== Staphylococcus aureus mnhF1 Na(+)/H(+) antiporter subunit F1 ==

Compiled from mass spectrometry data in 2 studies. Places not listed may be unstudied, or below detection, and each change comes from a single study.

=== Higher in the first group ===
Staphylococcus aureus cultures exposed to acidic DMEM | stp deletion vs wild type | 1.8× (n=4)
Staphylococcus aureus USA300 JE2 strains grown in Mueller-Hinton broth | monensin-resistant mutant 2 vs susceptible parent strain | 2.2× (n=2)
Staphylococcus aureus USA300 JE2 strains grown in Mueller-Hinton broth | monensin-resistant mutant 4 vs susceptible parent strain | 1.5× (n=2)